## NDB2 – External alternative NAD(P)H-ubiquinone oxidoreductase B2, mitochondrial in Arabidopsis thaliana

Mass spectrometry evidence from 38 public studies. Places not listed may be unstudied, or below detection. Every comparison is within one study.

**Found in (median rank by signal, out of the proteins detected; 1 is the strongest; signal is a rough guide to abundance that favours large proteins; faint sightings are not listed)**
* mature pollen — #290 of 3700 (1 study)
* root — #1000 of 5700 (6 studies, 290 to 1500)
* cell suspension culture — #950 of 4800 (1 study)
* seed — #1800 of 7800 (1 study)
* cultured cells — #1700 of 5100 (2 studies, 1100 to 2300)
* leaf — #1400 of 3100 (4 studies, 160 to 1700)
* dry seed — #1300 of 2800 (1 study)
* leaf epidermis — #1700 of 3700 (1 study)
* leaf epidermis (Arabidopsis thaliana with Fusarium graminearum) — #1700 of 3600 (1 study)
* seedling — #2100 of 4700 (9 studies, middle half 1800 to 3100)
* whole plant — #2500 of 5600 (4 studies, 1800 to 6200)
* shoot — #3100 of 6100 (2 studies, 2200 to 4000)

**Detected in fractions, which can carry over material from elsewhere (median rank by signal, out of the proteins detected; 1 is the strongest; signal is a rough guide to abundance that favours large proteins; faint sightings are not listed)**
* pollen, mitochondria — #120 of 880 (1 study)
* root, plasma membrane — #850 of 4800 (1 study)
* chloroplasts — #860 of 3700 (1 study)
* seed, polysomes — #1400 of 5300 (1 study)
* seed, monosomes — #1900 of 6300 (1 study)

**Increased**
* ciaf1-1 mutant vs wild type Col-0, in leaves of mature rosette of Arabidopsis thaliana: 2.5× (n=2)
* iron deficiency vs control, in rosette leaves of hydroponically grown Arabidopsis thaliana Col-0 plants: 3.1× (n=4)
* simultaneous copper and iron deficiency vs control, in rosette leaves of hydroponically grown Arabidopsis thaliana Col-0 plants: 4× (n=4)
* pNHP1 line vs wild type, in leaves of 28-day-old Arabidopsis thaliana plants: 3.9× (n=3)
* pNHP2 line vs wild type, in leaves of 28-day-old Arabidopsis thaliana plants: 4.2× (n=3)
* imbibed (48 h) vs after-ripened seeds, monosomal fraction, in seeds of Arabidopsis thaliana accession Cvi-0: 1.7× (n=3)
* 150 mM NaCl for 2 days vs untreated, in Col-0, in seedlings of Arabidopsis thaliana Col-0: 4× (n=3)
* 150 mM NaCl for 2 days vs untreated, in bes1-D, in seedlings of Arabidopsis thaliana bes1-D mutant: 4× (n=3)
* var1-1 mutant vs wild type, under cold stress at 12 °C, in whole Arabidopsis thaliana plants: 2.5× (n=3)
* nitrogen starvation vs control with nitrogen, in Arabidopsis thaliana Col-0 plants: 2.9× (n=4)
* nitrogen starvation vs control with nitrogen, in atg5 knockout, in Arabidopsis thaliana plants: 4.6× (n=4)
* nitrogen starvation vs control with nitrogen, in atg7 knockout, in Arabidopsis thaliana plants: 4.5× (n=4)
* nitrogen starvation vs control with nitrogen, in atg8 nine-gene mutant, in Arabidopsis thaliana plants: 4.3× (n=4)

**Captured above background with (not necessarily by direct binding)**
* IMTACT affinity-purified vs crude mitochondrial fraction, flower buds, in mitochondria from flower buds of Arabidopsis thaliana expressing the IMTACT construct: 2.5× (n=4)
* mRACE pull-down of MTF-labelled mitochondria vs wild-type negative control, seedlings, in mRACE affinity purifications from seedlings of Arabidopsis thaliana: 3.3× (n=4)